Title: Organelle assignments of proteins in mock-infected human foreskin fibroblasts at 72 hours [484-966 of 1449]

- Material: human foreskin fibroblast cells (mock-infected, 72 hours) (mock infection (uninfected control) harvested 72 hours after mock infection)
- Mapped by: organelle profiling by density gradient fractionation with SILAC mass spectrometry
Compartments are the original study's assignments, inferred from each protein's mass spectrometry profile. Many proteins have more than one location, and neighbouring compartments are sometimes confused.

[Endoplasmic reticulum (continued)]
- Dehydrogenase/reductase SDR family member 7 (DHRS7)
- DnaJ homolog subfamily B member 11 (DNAJB11)
- DnaJ homolog subfamily B member 12 (DNAJB12)
- DnaJ homolog subfamily C member 10 (DNAJC10)
- DnaJ homolog subfamily C member 16 (DNAJC16)
- DnaJ homolog subfamily C member 3 (DNAJC3)
- Dolichol-phosphate mannosyltransferase subunit 1 (DPM1)
- Dolichol-phosphate mannosyltransferase subunit 3 (DPM3)
- ER membrane protein complex subunit 1 (EMC1)
- ER membrane protein complex subunit 10 (EMC10)
- ER membrane protein complex subunit 2 (EMC2)
- ER membrane protein complex subunit 6 (EMC6)
- Endoplasmic reticulum membrane protein complex subunit 7 (EMC7)
- Endoplasmic reticulum aminopeptidase 1 (ERAP1)
- Endoplasmic reticulum lectin 1 (ERLEC1)
- Erlin-2 (ERLIN2)
- Endoplasmic reticulum metallopeptidase 1 (ERMP1)
- ERO1-like protein alpha (ERO1A)
- Endoplasmic reticulum resident protein 29 (ERP29)
- Extended synaptotagmin-2 (ESYT2)
- Acyl-CoA 6-desaturase (FADS2)
- Fatty acyl-CoA reductase 1 (FAR1) | UniProt's location: peroxisome
- Fibrillin-1 (FBN1) | UniProt's location: secreted and extracellular space
- Peptidyl-prolyl cis-trans isomerase FKBP10 (FKBP10)
- Peptidyl-prolyl cis-trans isomerase FKBP11 (FKBP11)
- Peptidyl-prolyl cis-trans isomerase FKBP7 (FKBP7)
- Peptidyl-prolyl cis-trans isomerase FKBP9 (FKBP9)
- Fibronectin (FN1) | UniProt's location: secreted and extracellular space
- Fibronectin type-III domain-containing protein 3A (FNDC3A) | UniProt's location: Golgi
- Fibronectin type III domain-containing protein 3B (FNDC3B)
- Glutathione peroxidase 7 (GPX7) | UniProt's location: secreted
- Probable glutathione peroxidase 8 (GPX8)
- GDH/6PGL endoplasmic bifunctional protein (H6PD)
- Huntingtin-interacting protein 1 (HIP1) | UniProt's location: cytoplasm and nucleus
- Heterogeneous nuclear ribonucleoprotein U (HNRNPU) | UniProt's location: nucleus and chromosome
- Very-long-chain 3-oxoacyl-CoA reductase (HSD17B12)
- 17-beta-hydroxysteroid dehydrogenase type 2 (HSD17B2)
- (3R)-3-hydroxyacyl-CoA dehydrogenase (HSD17B8) | UniProt's location: mitochondrion
- Endoplasmin (HSP90B1)
- Endoplasmic reticulum chaperone BiP (HSPA5)
- Heat shock 70 kDa protein 6 (HSPA6)
- Hypoxia up-regulated protein 1 (HYOU1)
- Inhibitor of nuclear factor kappa-B kinase-interacting protein (IKBIP)
- Kinectin (KTN1)
- Laminin subunit alpha-4 (LAMA4) | UniProt's location: secreted and extracellular space
- Laminin subunit beta-1 (LAMB1) | UniProt's location: secreted and extracellular space
- Laminin subunit gamma-1 (LAMC1) | UniProt's location: secreted and extracellular space
- Lysocardiolipin acyltransferase 1 (LCLAT1)
- LEM domain-containing protein 2 (LEMD2) | UniProt's location: nucleus and cytoplasm
- Lipase maturation factor 2 (LMF2)
- Protein-lysine 6-oxidase (LOX) | UniProt's location: secreted and extracellular space
- Lysophosphatidylcholine acyltransferase 1 (LPCAT1)
- Alpha-2-macroglobulin receptor-associated protein (LRPAP1)
- Leucine-rich repeat-containing protein 59 (LRRC59)
- Lanosterol synthase (LSS)
- Dolichyl-diphosphooligosaccharide--protein glycosyltransferase subunit MAGT1 (MAGT1)
- LRP chaperone MESD (MESD)
- Melanoma inhibitory activity protein 2 (MIA2)
- Transport and Golgi organization protein 1 homolog (MIA3)
- Multiple inositol polyphosphate phosphatase 1 (MINPP1)
- Malectin (MLEC)
- Mannosyl-oligosaccharide glucosidase (MOGS)
- Protein LYRIC (MTDH)
- Myosin-10 (MYH10) | UniProt's location: cell projection and lamellipodium
- Myosin-14 (MYH14)
- Neutral cholesterol ester hydrolase 1 (NCEH1)
- Nucleolin (NCL) | UniProt's location: nucleus and nucleolus
- BOS complex subunit NCLN (NCLN)
- Neudesin (NENF)
- Sialidase-1 (NEU1) | UniProt's location: lysosome and cell membrane
- Sterol-4-alpha-carboxylate 3-dehydrogenase, decarboxylating (NSDHL)
- Oxysterol-binding protein-related protein 5 (OSBPL5)
- Oxysterol-binding protein-related protein 8 (OSBPL8)
- Oligosaccharyltransferase complex subunit OSTC (OSTC)
- Prolyl 3-hydroxylase 1 (P3H1)
- Prolyl 3-hydroxylase 2 (P3H2)
- Prolyl 3-hydroxylase 3 (P3H3)
- Endoplasmic reticulum protein SC65 (P3H4)
- Prolyl 4-hydroxylase subunit alpha-1 (P4HA1)
- Prolyl 4-hydroxylase subunit alpha-2 (P4HA2)
- Protein disulfide-isomerase (P4HB)
- Protein disulfide-isomerase A3 (PDIA3)
- Protein disulfide-isomerase A4 (PDIA4)
- Protein disulfide-isomerase A5 (PDIA5)
- Protein disulfide-isomerase A6 (PDIA6)
- Membrane-associated progesterone receptor component 1 (PGRMC1)
- Membrane-associated progesterone receptor component 2 (PGRMC2)
- GPI-anchor transamidase component PIGS (PIGS)
- GPI-anchor transamidase component PIGT (PIGT)
- GPI-anchor transamidase component PIGU (PIGU)
- Polycystin-2 (PKD2)
- Procollagen-lysine,2-oxoglutarate 5-dioxygenase 1 (PLOD1)
- Procollagen-lysine,2-oxoglutarate 5-dioxygenase 2 (PLOD2)
- Multifunctional procollagen lysine hydroxylase and glycosyltransferase LH3 (PLOD3)
- GDP-fucose protein O-fucosyltransferase 1 (POFUT1)
- GDP-fucose protein O-fucosyltransferase 2 (POFUT2)
- Protein O-glucosyltransferase 3 (POGLUT3)
- Serum paraoxonase/arylesterase 2 (PON2)
- Peptidyl-prolyl cis-trans isomerase B (PPIB)
- PRA1 family protein 2 (PRAF2) | UniProt's location: endosome membrane
- Peroxiredoxin-4 (PRDX4)
- Glucosidase 2 subunit beta (PRKCSH)
- DNA-dependent protein kinase catalytic subunit (PRKDC) | UniProt's location: nucleus and nucleolus
- Phosphatidylserine synthase 1 (PTDSS1)
- Prostaglandin G/H synthase 1 (PTGS1)
- Peroxidasin homolog (PXDN)
- Reticulocalbin-1 (RCN1)
- Reticulocalbin-2 (RCN2)
- Reticulocalbin-3 (RCN3)
- All-trans-retinol 13,14-reductase (RETSAT)
- Rhophilin-2 (RHPN2) | UniProt's location: cytoplasm and perinuclear region
- Large ribosomal subunit protein uL1 (RPL10A) | UniProt's location: cytoplasm
- Large ribosomal subunit protein uL5 (RPL11) | UniProt's location: nucleus and nucleolus
- Large ribosomal subunit protein uL11 (RPL12) | UniProt's location: cytoplasm
- Large ribosomal subunit protein uL13 (RPL13A) | UniProt's location: cytoplasm
- Large ribosomal subunit protein eL14 (RPL14) | UniProt's location: cytoplasm
- Large ribosomal subunit protein eL15 (RPL15) | UniProt's location: cytoplasm
- Large ribosomal subunit protein uL22 (RPL17) | UniProt's location: cytoplasm
- Large ribosomal subunit protein eL18 (RPL18)
- Large ribosomal subunit protein eL20 (RPL18A) | UniProt's location: cytoplasm
- Large ribosomal subunit protein eL21 (RPL21)
- Large ribosomal subunit protein eL22 (RPL22) | UniProt's location: cytoplasm
- Large ribosomal subunit protein eL27 (RPL27)
- Large ribosomal subunit protein eL28 (RPL28) | UniProt's location: cytoplasm
- Large ribosomal subunit protein eL30 (RPL30) | UniProt's location: cytoplasm
- Large ribosomal subunit protein eL31 (RPL31) | UniProt's location: cytoplasm
- Large ribosomal subunit protein eL34 (RPL34)
- Large ribosomal subunit protein eL33 (RPL35A) | UniProt's location: cytoplasm
- Large ribosomal subunit protein eL36 (RPL36) | UniProt's location: cytoplasm and cytosol
- Large ribosomal subunit protein uL4 (RPL4) | UniProt's location: cytoplasm
- Large ribosomal subunit protein eL6 (RPL6)
- Large ribosomal subunit protein uL30 (RPL7) | UniProt's location: cytoplasm
- Large ribosomal subunit protein eL8 (RPL7A) | UniProt's location: cytoplasm
- Large ribosomal subunit protein uL2 (RPL8) | UniProt's location: cytoplasm
- Large ribosomal subunit protein uL6 (RPL9) | UniProt's location: cytoplasm
- Large ribosomal subunit protein uL10 (RPLP0) | UniProt's location: nucleus and cytoplasm
- Large ribosomal subunit protein P1 (RPLP1)
- Large ribosomal subunit protein P2 (RPLP2)
- Dolichyl-diphosphooligosaccharide--protein glycosyltransferase subunit 1 (RPN1)
- Dolichyl-diphosphooligosaccharide--protein glycosyltransferase subunit 2 (RPN2)
- Small ribosomal subunit protein uS8 (RPS15A) | UniProt's location: cytoplasm and nucleus
- Ribosome-binding protein 1 (RRBP1)
- Phosphatidylinositol-3-phosphatase SAC1 (SACM1L)
- Stromal cell-derived factor 2 (SDF2) | UniProt's location: secreted
- Signal peptidase complex catalytic subunit SEC11A (SEC11A)
- Protein transport protein Sec61 subunit alpha isoform 1 (SEC61A1)
- Protein transport protein Sec61 subunit beta (SEC61B)
- Translocation protein SEC62 (SEC62)
- Translocation protein SEC63 homolog (SEC63)
- Protein sel-1 homolog 1 (SEL1L)
- Selenoprotein M (SELENOM)
- Serpin H1 (SERPINH1)
- Sphingosine-1-phosphate lyase 1 (SGPL1)
- NHP2-like protein 1 (SNU13) | UniProt's location: nucleus and nucleolus
- Signal peptidase complex subunit 2 (SPCS2)
- Signal peptidase complex subunit 3 (SPCS3)
- Signal recognition particle receptor subunit alpha (SRPRA)
- Signal recognition particle receptor subunit beta (SRPRB)
- Translocon-associated protein subunit alpha (SSR1)
- Translocon-associated protein subunit gamma (SSR3)
- Translocon-associated protein subunit delta (SSR4)
- Stromal interaction molecule 1 (STIM1)
- Dolichyl-diphosphooligosaccharide--protein glycosyltransferase subunit STT3A (STT3A)
- Dolichyl-diphosphooligosaccharide--protein glycosyltransferase subunit STT3B (STT3B)
- Inactive C-alpha-formylglycine-generating enzyme 2 (SUMF2)
- E3 ubiquitin-protein ligase synoviolin (SYVN1)
- Antigen peptide transporter 1 (TAP1)
- Transducin beta-like protein 2 (TBL2)
- Thromboxane-A synthase (TBXAS1)
- Very-long-chain enoyl-CoA reductase (TECR)
- Transmembrane emp24 domain-containing protein 5 (TMED5)
- Voltage-gated monoatomic cation channel TMEM109 (TMEM109)
- Transmembrane protein 205 (TMEM205)
- Transmembrane protein 214 (TMEM214)
- Transmembrane protein 33 (TMEM33)
- Transmembrane protein 43 (TMEM43)
- Sigma intracellular receptor 2 (TMEM97)
- Protein O-mannosyl-transferase TMTC3 (TMTC3)
- Thioredoxin-related transmembrane protein 1 (TMX1)
- Thioredoxin-related transmembrane protein 2 (TMX2)
- Protein disulfide-isomerase TMX3 (TMX3)
- Torsin-4A (TOR4A)
- Translocating chain-associated membrane protein 1 (TRAM1)
- Translocating chain-associated membrane protein 2 (TRAM2)
- Thioredoxin domain-containing protein 12 (TXNDC12)
- Thioredoxin domain-containing protein 5 (TXNDC5)
- UDP-glucose:glycoprotein glucosyltransferase 1 (UGGT1)
- Vesicle-associated membrane protein-associated protein A (VAPA)
- Wolframin (WFS1)
- X-ray repair cross-complementing protein 5 (XRCC5) | UniProt's location: nucleus and nucleolus
- X-ray repair cross-complementing protein 6 (XRCC6) | UniProt's location: nucleus and chromosome

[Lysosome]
- Lysosomal acid phosphatase (ACP2)
- Amyloid-beta precursor protein (APP)
- ADP-ribosylation factor-like protein 8B (ARL8B)
- Arylsulfatase A (ARSA)
- Acid ceramidase (ASAH1)
- B-cell receptor-associated protein 29 (BCAP29) | UniProt's location: endoplasmic reticulum
- H(+)/Cl(-) exchange transporter 7 (CLCN7)
- Clathrin interactor 1 (CLINT1) | UniProt's location: cytoplasm and perinuclear region
- Bis(monoacylglycero)phosphate synthase CLN5 (CLN5)
- Clusterin (CLU) | UniProt's location: secreted and cytoplasm
- Carboxypeptidase Q (CPQ)
- Di-N-acetylchitobiase (CTBS)
- Lysosomal protective protein (CTSA)
- Cathepsin B (CTSB)
- Dipeptidyl peptidase 1 (CTSC)
- Cathepsin D (CTSD)
- Cathepsin Z (CTSZ)
- Decorin (DCN) | UniProt's location: secreted and extracellular space
- Deoxyribonuclease-2-alpha (DNASE2)
- Dipeptidyl peptidase 2 (DPP7)
- Ferritin light chain (FTL)
- Lysosomal alpha-glucosidase (GAA)
- Galactocerebrosidase (GALC)
- N-acetylgalactosamine-6-sulfatase (GALNS)
- Neutral alpha-glucosidase AB (GANAB) | UniProt's location: endoplasmic reticulum and Golgi
- Lysosomal acid glucosylceramidase (GBA1)
- Gamma-glutamyl hydrolase (GGH)
- Alpha-galactosidase A (GLA)
- Beta-galactosidase (GLB1)
- Ganglioside GM2 activator (GM2A)
- N-acetylglucosamine-6-sulfatase (GNS)
- Glypican-1 (GPC1)
- Transmembrane glycoprotein NMB (GPNMB)
- Progranulin (GRN)
- Beta-hexosaminidase subunit alpha (HEXA)
- Beta-hexosaminidase subunit beta (HEXB)
- Alpha-L-iduronidase (IDUA)
- Cation-independent mannose-6-phosphate receptor (IGF2R)
- Insulin-like growth factor-binding protein 7 (IGFBP7) | UniProt's location: secreted
- Dyslexia-associated protein KIAA0319-like protein (KIAA0319L) | UniProt's location: cytoplasmic granule membrane and Golgi
- Low-density lipoprotein receptor (LDLR)
- Galectin-3-binding protein (LGALS3BP) | UniProt's location: secreted and extracellular space
- Lysosomal acid lipase/cholesteryl ester hydrolase (LIPA)
- Lysosomal alpha-mannosidase (MAN2B1)
- Epididymis-specific alpha-mannosidase (MAN2B2) | UniProt's location: secreted
- Beta-mannosidase (MANBA)
- Multiple coagulation factor deficiency protein 2 (MCFD2) | UniProt's location: endoplasmic reticulum and Golgi
- Lysosomal dipeptide transporter MFSD1 (MFSD1)
- 72 kDa type IV collagenase (MMP2) | UniProt's location: secreted and extracellular space
- Myeloid-derived growth factor (MYDGF) | UniProt's location: secreted and endoplasmic reticulum
- Alpha-N-acetylgalactosaminidase (NAGA)
- Alpha-N-acetylglucosaminidase (NAGLU)
- NPC intracellular cholesterol transporter 1 (NPC1)
- NPC intracellular cholesterol transporter 2 (NPC2)
- Osteopetrosis-associated transmembrane protein 1 (OSTM1)
- Lysosomal phospholipase A and acyltransferase (PLA2G15)
- Tissue-type plasminogen activator (PLAT) | UniProt's location: secreted and extracellular space
- Putative phospholipase B-like 2 (PLBD2)
- 5'-3' exonuclease PLD3 (PLD3)
- Palmitoyl-protein thioesterase 1 (PPT1)
- Lysosomal Pro-X carboxypeptidase (PRCP)
- Prosaposin (PSAP)
- Pituitary tumor-transforming gene 1 protein-interacting protein (PTTG1IP)
- Ribonuclease T2 (RNASET2)
- Lysosome membrane protein 2 (SCARB2)
- Retinoid-inducible serine carboxypeptidase (SCPEP1) | UniProt's location: secreted
- Serpin B6 (SERPINB6) | UniProt's location: cytoplasm
- Glia-derived nexin (SERPINE2) | UniProt's location: secreted and extracellular space
- N-sulphoglucosamine sulphohydrolase (SGSH)
- Sialate O-acetylesterase (SIAE)
- Sigma non-opioid intracellular receptor 1 (SIGMAR1) | UniProt's location: nucleus and cytoplasmic vesicle
- Solute carrier family 12 member 6 (SLC12A6) | UniProt's location: cell membrane and basolateral cell membrane
- Sialin (SLC17A5)
- Solute carrier family 38 member 10 (SLC38A10)
- Zinc transporter SLC39A7 (SLC39A7) | UniProt's location: endoplasmic reticulum and Golgi
- Sphingomyelin phosphodiesterase (SMPD1)
- Cyclic GMP-AMP phosphodiesterase SMPDL3A (SMPDL3A) | UniProt's location: secreted
- STARD3 N-terminal-like protein (STARD3NL)
- V-type proton ATPase 116 kDa subunit a 3 (TCIRG1)
- Transforming growth factor-beta-induced protein ig-h3 (TGFBI) | UniProt's location: secreted and extracellular space
- Transmembrane protein 106B (TMEM106B)
- Transmembrane protein 192 (TMEM192)
- Transmembrane protein 59 (TMEM59)
- Tripeptidyl-peptidase 1 (TPP1)
- Protein tweety homolog 3 (TTYH3) | UniProt's location: cell membrane
- Vesicle-associated membrane protein 7 (VAMP7)

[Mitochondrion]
- Alanine--tRNA ligase, mitochondrial (AARS2)
- Alpha-aminoadipic semialdehyde synthase, mitochondrial (AASS)
- 4-aminobutyrate aminotransferase, mitochondrial (ABAT)
- Iron-sulfur clusters transporter ABCB7, mitochondrial (ABCB7)
- Palmitoyl-protein thioesterase ABHD10, mitochondrial (ABHD10)
- 3-ketoacyl-CoA thiolase, mitochondrial (ACAA2)
- Complex I assembly factor ACAD9, mitochondrial (ACAD9)
- Medium-chain specific acyl-CoA dehydrogenase, mitochondrial (ACADM)
- Short-chain specific acyl-CoA dehydrogenase, mitochondrial (ACADS)
- Very long-chain specific acyl-CoA dehydrogenase, mitochondrial (ACADVL)
- Acetyl-CoA acetyltransferase, mitochondrial (ACAT1)
- Aconitate hydratase, mitochondrial (ACO2)
- Acyl-coenzyme A thioesterase 13 (ACOT13)
- Acyl-coenzyme A thioesterase 2, mitochondrial (ACOT2)
- Medium-chain acyl-CoA ligase ACSF2, mitochondrial (ACSF2)
- Acyl-CoA synthetase short-chain family member 3, mitochondrial (ACSS3)
- Mitochondrial inner membrane m-AAA protease component AFG3L2 (AFG3L2)
- Acylglycerol kinase, mitochondrial (AGK)
- Apoptosis-inducing factor 1, mitochondrial (AIFM1)
- Adenylate kinase 2, mitochondrial (AK2)
- GTP:AMP phosphotransferase AK3, mitochondrial (AK3)
- Delta-1-pyrroline-5-carboxylate synthase (ALDH18A1)
- Aldehyde dehydrogenase X, mitochondrial (ALDH1B1)
- Mitochondrial 10-formyltetrahydrofolate dehydrogenase (ALDH1L2)
- Aldehyde dehydrogenase, mitochondrial (ALDH2)
- Delta-1-pyrroline-5-carboxylate dehydrogenase, mitochondrial (ALDH4A1)
- Methylmalonate-semialdehyde/malonate-semialdehyde dehydrogenase [acylating], mitochondrial (ALDH6A1)
- Alpha-aminoadipic semialdehyde dehydrogenase (ALDH7A1)
- 4-trimethylaminobutyraldehyde dehydrogenase (ALDH9A1) | UniProt's location: cytoplasm and cytosol
- Outer mitochondrial transmembrane helix translocase (ATAD1)
- ATPase family AAA domain-containing protein 3A (ATAD3A)
- ATP synthase F(1) complex subunit beta, mitochondrial (ATP5F1B)
- ATP synthase F(1) complex subunit gamma, mitochondrial (ATP5F1C)
- ATP synthase F(1) complex subunit delta, mitochondrial (ATP5F1D)
- ATP synthase F(1) complex subunit epsilon, mitochondrial (ATP5F1E)
- ATPase inhibitor, mitochondrial (ATP5IF1)
- ATP synthase F(0) complex subunit e, mitochondrial (ATP5ME)
- ATP synthase F(0) complex subunit g, mitochondrial (ATP5MG)
- ATP synthase F(0) complex subunit k, mitochondrial (ATP5MK)
- ATP synthase peripheral stalk subunit d, mitochondrial (ATP5PD)
- ATP synthase peripheral stalk subunit F6, mitochondrial (ATP5PF)
- ATP synthase peripheral stalk subunit OSCP, mitochondrial (ATP5PO)
- 2-oxoisovalerate dehydrogenase subunit alpha, mitochondrial (BCKDHA)
- Branched-chain alpha-ketoacid dehydrogenase kinase (BCKDK)
- Mitochondrial chaperone BCS1 (BCS1L)
- Serine hydrolase BPHL (BPHL)
- UPF0598 protein C8orf82 (C8orf82)
- Caspase recruitment domain-containing protein 19 (CARD19)
- Probable cysteine--tRNA ligase, mitochondrial (CARS2)
- Coiled-coil domain-containing protein 90B, mitochondrial (CCDC90B)
- MICOS complex subunit MIC19 (CHCHD3)
- MICOS complex subunit MIC25 (CHCHD6)
- Mitochondrial disaggregase (CLPB)
- ATP-dependent Clp protease proteolytic subunit, mitochondrial (CLPP)
- ATP-dependent clpX-like chaperone, mitochondrial (CLPX)
- Cytochrome c oxidase assembly factor 6 homolog (COA6)
- Cytochrome c oxidase assembly factor 7 (COA7)
- Atypical kinase COQ8B, mitochondrial (COQ8B)
- Ubiquinone biosynthesis protein COQ9, mitochondrial (COQ9)
- Cytochrome c oxidase assembly protein COX20, mitochondrial (COX20)
- Cytochrome c oxidase subunit 4 isoform 1, mitochondrial (COX4I1)
- Cytochrome c oxidase subunit 5A, mitochondrial (COX5A)
- Cytochrome c oxidase subunit 5B, mitochondrial (COX5B)
- Cytochrome c oxidase subunit 6B1 (COX6B1)
- Cytochrome c oxidase subunit 6C (COX6C)
- Cytochrome c oxidase subunit 7A2, mitochondrial (COX7A2)
- Cytochrome c oxidase subunit 7A2-like, mitochondrial (COX7A2L)
- Cytochrome c oxidase subunit 7C, mitochondrial (COX7C)
- Oxygen-dependent coproporphyrinogen-III oxidase, mitochondrial (CPOX)
- Carnitine O-palmitoyltransferase 2, mitochondrial (CPT2)
- Carnitine O-acetyltransferase (CRAT)
- Citrate synthase, mitochondrial (CS)
- D-2-hydroxyglutarate dehydrogenase, mitochondrial (D2HGDH)
- Small ribosomal subunit protein mS29 (DAP3)
- Aspartate--tRNA ligase, mitochondrial (DARS2)
- Lipoamide acyltransferase component of branched-chain alpha-keto acid dehydrogenase complex, mitochondrial (DBT)
- 2,4-dienoyl-CoA reductase [(3E)-enoyl-CoA-producing], mitochondrial (DECR1)
- ATP-dependent RNA helicase DHX30 (DHX30)
- Diablo IAP-binding mitochondrial protein (DIABLO)
- Dihydrolipoyllysine-residue acetyltransferase component of pyruvate dehydrogenase complex, mitochondrial (DLAT)
- Dihydrolipoyl dehydrogenase, mitochondrial (DLD)
- Dihydrolipoyllysine-residue succinyltransferase component of 2-oxoglutarate dehydrogenase complex, mitochondrial (DLST)
- DnaJ homolog subfamily A member 3, mitochondrial (DNAJA3)
- DnaJ homolog subfamily C member 11 (DNAJC11)
- DnaJ homolog subfamily C member 30, mitochondrial (DNAJC30)
- Thymidylate kinase (DTYMK)
- Deoxyuridine 5'-triphosphate nucleotidohydrolase, mitochondrial (DUT)
- Nondiscriminating glutamyl-tRNA synthetase EARS2, mitochondrial (EARS2)
- Delta(3,5)-Delta(2,4)-dienoyl-CoA isomerase, mitochondrial (ECH1)
- Enoyl-CoA hydratase, mitochondrial (ECHS1)
- Enoyl-CoA delta isomerase 1, mitochondrial (ECI1)
- Zinc phosphodiesterase ELAC protein 2 (ELAC2)
- Electron transfer flavoprotein subunit beta (ETFB)
- Electron transfer flavoprotein-ubiquinone oxidoreductase, mitochondrial (ETFDH)
- Persulfide dioxygenase ETHE1, mitochondrial (ETHE1)
- Nuclease EXOG, mitochondrial (EXOG)
- Oxaloacetate tautomerase FAHD1, mitochondrial (FAHD1)
- Protein FAM136A (FAM136A)
- FAST kinase domain-containing protein 2, mitochondrial (FASTKD2)
- Adrenodoxin, mitochondrial (FDX1)
- Ferrochelatase, mitochondrial (FECH)
- Fumarate hydratase, mitochondrial (FH)
- FAD synthase (FLAD1)
- Frataxin, mitochondrial (FXN)
- Large ribosomal subunit protein mL64 (GADD45GIP1)
- Glutamyl-tRNA(Gln) amidotransferase subunit B, mitochondrial (GATB)
- Glutamine amidotransferase-like class 1 domain-containing protein 3, mitochondrial (GATD3)
- Glycine cleavage system H protein, mitochondrial (GCSH)
- Growth hormone-inducible transmembrane protein (GHITM)
- Glycerol kinase (GK)
- Glutaminase kidney isoform, mitochondrial (GLS)
- Aspartate aminotransferase, mitochondrial (GOT2)
- Glycerol-3-phosphate dehydrogenase, mitochondrial (GPD2)
- Alanine aminotransferase 2 (GPT2)
- GrpE protein homolog 1, mitochondrial (GRPEL1)
- G-rich sequence factor 1 (GRSF1)
- GTP-binding protein 10 (GTPBP10) | UniProt's location: nucleus and nucleolus
- Translation factor GUF1, mitochondrial (GUF1)
- Guanylate kinase (GUK1)
- Histone H1.5 (H1-5) | UniProt's location: nucleus and chromosome
- Hydroxyacyl-coenzyme A dehydrogenase, mitochondrial (HADH)
- Trifunctional enzyme subunit alpha, mitochondrial (HADHA)
- Trifunctional enzyme subunit beta, mitochondrial (HADHB)
- Histidine--tRNA ligase, mitochondrial (HARS2)
- HCLS1-associated protein X-1 (HAX1)
- Holocytochrome c-type synthase (HCCS)
- 3-hydroxyisobutyryl-CoA hydrolase, mitochondrial (HIBCH)
- Adenosine 5'-monophosphoramidase HINT2 (HINT2)
- Heterogeneous nuclear ribonucleoprotein M (HNRNPM) | UniProt's location: nucleus and nucleolus
- Heterochromatin protein 1-binding protein 3 (HP1BP3) | UniProt's location: nucleus and chromosome
- 3-hydroxyacyl-CoA dehydrogenase type-2 (HSD17B10)
- Hydroxysteroid dehydrogenase-like protein 2 (HSDL2)
- Stress-70 protein, mitochondrial (HSPA9)
- 60 kDa heat shock protein, mitochondrial (HSPD1)
- 10 kDa heat shock protein, mitochondrial (HSPE1)
- Isoleucine--tRNA ligase, mitochondrial (IARS2)
- Iron-sulfur cluster assembly factor IBA57, mitochondrial (IBA57)
- Isocitrate dehydrogenase [NADP], mitochondrial (IDH2)
- Isocitrate dehydrogenase [NAD] subunit alpha, mitochondrial (IDH3A)
- Isocitrate dehydrogenase [NAD] subunit beta, mitochondrial (IDH3B)
- Isocitrate dehydrogenase [NAD] subunit gamma, mitochondrial (IDH3G)
- Iron-sulfur cluster assembly 2 homolog, mitochondrial (ISCA2)
- Isovaleryl-CoA dehydrogenase, mitochondrial (IVD)
- Kynurenine--oxoglutarate transaminase 1 (KYAT1) | UniProt's location: cytoplasm and cytosol
- L-2-hydroxyglutarate dehydrogenase, mitochondrial (L2HGDH)
- Serine beta-lactamase-like protein LACTB, mitochondrial (LACTB)
- Mitochondrial proton/calcium exchanger protein (LETM1)
- Prelamin-A/C (LMNA) | UniProt's location: nucleus and nucleoplasm
- Lon protease homolog, mitochondrial (LONP1)
- Leucine-rich PPR motif-containing protein, mitochondrial (LRPPRC)
- LYR motif-containing protein 1 (LYRM1) | UniProt's location: nucleus
- Core histone macro-H2A.1 (MACROH2A1) | UniProt's location: nucleus and chromosome
- m-AAA protease-interacting protein 1, mitochondrial (MAIP1)
- Methylcrotonoyl-CoA carboxylase beta chain, mitochondrial (MCCC2)
- Methylmalonyl-CoA epimerase, mitochondrial (MCEE)
- Malate dehydrogenase, mitochondrial (MDH2)
- NAD-dependent malic enzyme, mitochondrial (ME2)
- Mitofusin-1 (MFN1)
- Protein MGARP (MGARP)
- MICOS complex subunit MIC13 (MICOS13)
- Calcium uptake protein 1, mitochondrial (MICU1)
- Calcium uptake protein 2, mitochondrial (MICU2)
- Mitochondrial intermediate peptidase (MIPEP)
- Methylmalonic aciduria type A protein, mitochondrial (MMAA)
- Methylmalonyl-CoA mutase, mitochondrial (MMUT)
- Large ribosomal subunit protein uL1m (MRPL1)
- Large ribosomal subunit protein uL10m (MRPL10)
- Large ribosomal subunit protein uL11m (MRPL11)
- Large ribosomal subunit protein bL12m (MRPL12)
- Large ribosomal subunit protein uL13m (MRPL13)
- Large ribosomal subunit protein uL15m (MRPL15)
- Large ribosomal subunit protein uL16m (MRPL16)
- Large ribosomal subunit protein uL18m (MRPL18)
- Large ribosomal subunit protein bL19m (MRPL19)
- Large ribosomal subunit protein bL20m (MRPL20)
- Large ribosomal subunit protein bL21m (MRPL21)
- Large ribosomal subunit protein uL22m (MRPL22)
- Large ribosomal subunit protein uL24m (MRPL24)
- Large ribosomal subunit protein bL27m (MRPL27)
- Large ribosomal subunit protein uL3m (MRPL3)
- Large ribosomal subunit protein uL30m (MRPL30)
- Large ribosomal subunit protein bL34m (MRPL34)
- Large ribosomal subunit protein mL37 (MRPL37)
- Large ribosomal subunit protein mL38 (MRPL38)
- Large ribosomal subunit protein mL39 (MRPL39)
- Large ribosomal subunit protein uL4m (MRPL4)
- Large ribosomal subunit protein mL40 (MRPL40)
- Large ribosomal subunit protein mL41 (MRPL41)
- Large ribosomal subunit protein mL42 (MRPL42)
- Large ribosomal subunit protein mL43 (MRPL43)
- Large ribosomal subunit protein mL44 (MRPL44)
- Large ribosomal subunit protein mL45 (MRPL45)
- Large ribosomal subunit protein mL48 (MRPL48)
- Large ribosomal subunit protein mL49 (MRPL49)
- Large ribosomal subunit protein mL51 (MRPL51)
- Large ribosomal subunit protein mL63 (MRPL57)
- Large ribosomal subunit protein mL62 (MRPL58)
- Small ribosomal subunit protein uS11m (MRPS11)
- Small ribosomal subunit protein uS14m (MRPS14)
- Small ribosomal subunit protein uS15m (MRPS15)
- Small ribosomal subunit protein bS16m (MRPS16)
- Large ribosomal subunit protein mL66 (MRPS18A)
- Small ribosomal subunit protein mS40 (MRPS18B)
- Small ribosomal subunit protein bS21m (MRPS21)
- Small ribosomal subunit protein mS22 (MRPS22)
- Small ribosomal subunit protein mS23 (MRPS23)